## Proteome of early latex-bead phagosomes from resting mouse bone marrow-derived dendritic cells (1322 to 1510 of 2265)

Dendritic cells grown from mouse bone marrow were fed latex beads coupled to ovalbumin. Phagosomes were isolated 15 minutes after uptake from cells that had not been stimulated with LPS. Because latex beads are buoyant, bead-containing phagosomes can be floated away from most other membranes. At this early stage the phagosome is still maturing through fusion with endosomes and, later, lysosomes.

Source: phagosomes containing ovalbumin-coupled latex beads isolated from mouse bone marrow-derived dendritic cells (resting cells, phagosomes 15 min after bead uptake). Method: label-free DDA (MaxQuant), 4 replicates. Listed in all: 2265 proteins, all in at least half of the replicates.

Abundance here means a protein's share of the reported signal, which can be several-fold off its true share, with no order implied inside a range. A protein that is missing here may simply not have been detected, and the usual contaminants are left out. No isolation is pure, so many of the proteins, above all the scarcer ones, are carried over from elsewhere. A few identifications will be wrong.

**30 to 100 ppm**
Cyclin-dependent kinase inhibitor 1 (Cdkn1a); CTTNBP2 N-terminal-like protein (Cttnbp2nl); Segment polarity protein dishevelled homolog DVL-2 (Dvl2); Exocyst complex component 8 (Exoc8); NADH dehydrogenase [ubiquinone] 1 beta subcomplex subunit 10 (Ndufb10); Periphilin 1, isoform CRA_a (Pphln1); 26S proteasome regulatory subunit 10B (Psmc6); Arginine--tRNA ligase, cytoplasmic (Rars1); Mitochondrial import inner membrane translocase subunit Tim17-B (Timm17b); Ubiquitin-like modifier-activating enzyme 1 (Uba1); Valine--tRNA ligase (Vars1); Vacuolar protein sorting-associated protein 26C (Vps26c).

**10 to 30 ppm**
ATP-binding cassette sub-family B member 6 (Abcb6); ATP-binding cassette sub-family F member 3 (Abcf3); ATP-binding cassette sub-family G member 1 (Abcg1); Actin-binding LIM protein 1 (Ablim1); Very long-chain specific acyl-CoA dehydrogenase, mitochondrial (Acadvl); Arf-GAP with coiled-coil, ANK repeat and PH domain-containing protein 2 (Acap2); Acyl-CoA-binding domain-containing protein 5 (Acbd5); AH receptor-interacting protein (Aip); 5-aminolevulinate synthase, non-specific, mitochondrial (Alas1); Dolichyl-phosphate beta-glucosyltransferase (Alg5); AP-1 complex subunit beta-1 (Ap1b1); Adipocyte plasma membrane-associated protein (Apmap); Rho GTPase-activating protein 6 (Arhgap6); Rho guanine nucleotide exchange factor 40 (Arhgef40); Rho guanine nucleotide exchange factor 7 (Arhgef7); ADP-ribosylation factor-like protein 8A (Arl8a); ATPase inhibitor, mitochondrial (Atp5if1); Ataxin-2 (Atxn2); 5-azacytidine induced gene 1 (Azi1); Beta-1,4 N-acetylgalactosaminyltransferase 1 (B4galnt1); Basigin (Bsg); Complement component 1 Q subcomponent-binding protein, mitochondrial (C1qbp); Coiled-coil domain-containing protein 9 (Ccdc9); T-complex protein 1 subunit eta (Cct7); Charged multivesicular body protein 6 (Chmp6); C-type lectin domain family 4 member A (Clec4a2); Calponin-2 (Cnn2).
COP9 signalosome complex subunit 3 (Cops3); Carboxypeptidase D (Cpd); Copine-1 (Cpne1); Interleukin-3 receptor class 2 subunit beta (Csf2rb2); Cystatin-C (Cst3); Lysosomal protective protein (Ctsa); Procathepsin L (Ctsl); Lariat debranching enzyme (Dbr1); Lipoamide acyltransferase component of branched-chain alpha-keto acid dehydrogenase complex, mitochondrial (Dbt); DET1- and DDB1-associated protein 1 (Dda1); DDRGK domain-containing protein 1 (Ddrgk1); Sphingolipid delta(4)-desaturase DES1 (Degs1); DENN domain-containing protein 1A (Dennd1a); DENN domain-containing protein 4B (Dennd4b); DENN domain-containing protein 4C (Dennd4c); Disco-interacting protein 2 homolog B (Dip2b); H/ACA ribonucleoprotein complex subunit DKC1 (Dkc1); DnaJ homolog subfamily B member 14 (Dnajb14); Cytoplasmic dynein 1 light intermediate chain 1 (Dync1li1); Enoyl-CoA hydratase, mitochondrial (Echs1); Enoyl-CoA delta isomerase 2 (Eci2); Eukaryotic translation initiation factor 1A, X-chromosomal (Eif1ax); Eukaryotic translation initiation factor 4E transporter (Eif4enif1); Protein enabled homolog (Enah); Endonuclease domain-containing 1 protein (Endod1); ELKS/Rab6-interacting/CAST family member 1 (Erc1); Protein EVI2A (Evi2a).
Protein FAM177A1 (Fam177a1); Fatty acyl-CoA reductase 1 (Far1); Ubiquitin-like FUBI-ribosomal protein eS30 fusion protein (Fau); FH1/FH2 domain-containing protein 1 (Fhod1); Pre-mRNA 3'-end-processing factor FIP1 (Fip1l1); Formin-like protein 3 (Fmnl3); Fibromodulin (Fmod); FXYD domain-containing ion transport regulator 5 (Fxyd5); GEM-interacting protein (Gmip); Glycogenin-1 (Gyg1); H-2 class I histocompatibility antigen, D-37 alpha chain (H2-T23); Hexokinase-3 (Hk3); Heterochromatin protein 1-binding protein 3 (Hp1bp3); Heat shock 70 kDa protein 4 (Hspa4); E3 ubiquitin-protein ligase HUWE1 (Huwe1); Hyccin (Hycc1); Inverted formin-2 (Inf2); E3 ubiquitin-protein ligase Itchy (Itch); Integrin alpha-1 (Itga1); Inositol 1,4,5-trisphosphate-gated calcium channel ITPR2 (Itpr2); Probable JmjC domain-containing histone demethylation protein 2C (Jmjd1c); Protein Kidins220 (Kidins220); Protein KRI1 homolog (Kri1); Kinectin (Ktn1); La-related protein 7 (Larp7); Hormone-sensitive lipase (Lipe); Lysophospholipid acyltransferase 5 (Lpcat3).
Lipoma-preferred partner homolog (Lpp); Leukotriene B4 receptor 1 (Ltb4r); Dual specificity mitogen-activated protein kinase kinase 3 (Map2k3); MARCKS-related protein (Marcksl1); LRP chaperone MESD (Mesd); Major facilitator superfamily domain-containing protein 8 (Mfsd8); Vacuolar fusion protein MON1 homolog A (Mon1a); Mitochondrial carrier homolog 1 (Mtch1); Monofunctional C1-tetrahydrofolate synthase, mitochondrial (Mthfd1l); N-acetylglucosamine-1-phosphodiester alpha-N-acetylglucosaminidase (Nagpa); Nucleosome assembly protein 1-like 1 (Nap1l1); Nuclear receptor coactivator 2 (Ncoa2); E3 ubiquitin-protein ligase NEDD4-like (Nedd4l); Nucleolar protein 16 (Nop16); Neurogenic locus notch homolog protein 1 (Notch1); Neurexin-1 (Nrxn1); Nuclear migration protein nudC (Nudc); Nuclear pore complex protein Nup50 (Nup50); Ornithine aminotransferase, mitochondrial (Oat); Oxysterol-binding protein-related protein 11 (Osbpl11); Proliferation-associated protein 2G4 (Pa2g4); Paladin (Pald1); Programmed cell death 1 ligand 2 (Pdcd1lg2); Pescadillo homolog (Pes1); Peroxisomal membrane protein PEX14 (Pex14); D-3-phosphoglycerate dehydrogenase (Phgdh); Phosphatidylinositol 5-phosphate 4-kinase type-2 beta (Pip4k2b).
Cytosolic phospholipase A2 (Pla2g4a); Polyglutamine-binding protein 1 (Pqbp1); Prolactin regulatory element binding, isoform CRA_b (Preb); cAMP-dependent protein kinase type I-alpha regulatory subunit (Prkar1a); Protein kinase C (Prkca); U4/U6 small nuclear ribonucleoprotein Prp3 (Prpf3); 26S proteasome regulatory subunit 4 (Psmc1); Ran-binding protein 9 (Ranbp9); Ras-related protein Rap-2a (Rap2a); Ras association domain-containing protein 4 (Rassf4); Histone-binding protein RBBP4 (Rbbp4); RNA-binding protein 10 (Rbm10); RNA-binding protein 15 (Rbm15); RNA-binding protein 33 (Rbm33); Protein Rbm6 (Rbm6); RNA-binding protein 8A (Rbm8a); REST corepressor 1 (Rcor1); Receptor expression-enhancing protein 4 (Reep4); Reticulophagy regulator 1 (Retreg1); Replication factor C subunit 5 (Rfc5); Rho-related GTP-binding protein RhoB (Rhob); Large ribosomal subunit protein uL29 (Rpl35); Large ribosomal subunit protein P1 (Rplp1); Reticulon-1 (Rtn1); SR-related and CTD-associated factor 8 (Scaf8); Sec1 family domain-containing protein 1 (Scfd1); Protein scribble homolog (Scrib).
Protein transport protein Sec16A (Sec16a); P-selectin glycoprotein ligand 1 (Selplg); Splicing factor 3B subunit 3 (Sf3b3); Solute carrier family 15 member 4 (Slc15a4); Proton-coupled amino acid transporter 1 (Slc36a1); High affinity cationic amino acid transporter 1 (Slc7a1); STE20-like serine/threonine-protein kinase (Slk); NHP2-like protein 1 (Snu13); Sorting nexin-16 (Snx16); Leukosialin (Spn); SPRY domain-containing protein 7 (Spryd7); Serine/threonine-protein kinase 24 (Stk24); Syntaxin-17 (Stx17); Succinate--CoA ligase [ADP/GDP-forming] subunit alpha, mitochondrial (Suclg1); Protein SGT1 homolog (Sugt1); Transcription elongation factor SPT6 (Supt6h); Synaptogyrin-2 (Syngr2); Transmembrane anterior posterior transformation protein 1 (Tapt1); Tudor domain-containing protein 3 (Tdrd3); Testis-expressed protein 2 (Tex2); Transcription factor E3 (Tfe3); Toll-like receptor 13 (Tlr13); Transmembrane 7 superfamily member 3 (Tm7sf3); Transmembrane 9 superfamily member 3 (Tm9sf3); Transmembrane emp24 domain-containing protein 9 (Tmed9); Transmembrane protein 106B (Tmem106b); Transmembrane protein 214 (Tmem214).
182 kDa tankyrase-1-binding protein (Tnks1bp1); Mitochondrial import receptor subunit TOM40 homolog (Tomm40); Protein Trappc8 (Trappc8); Triggering receptor expressed on myeloid cells 2 (Trem2); Protein tweety homolog 3 (Ttyh3); Tubulin alpha-1C chain (Tuba1c); Ubiquitin conjugation factor E4 B (Ube4b); Ubiquitin carboxyl-terminal hydrolase 47 (Usp47); Vacuolar protein sorting-associated protein 26A (Vps26a); Vacuolar protein sorting-associated protein 37C (Vps37c); von Willebrand factor A domain-containing protein 5A (Vwa5a); WASH complex subunit 4 (Washc4); pre-mRNA 3' end processing protein WDR33 (Wdr33); Protrudin (Zfyve27); Zinc finger protein 609 (Znf609).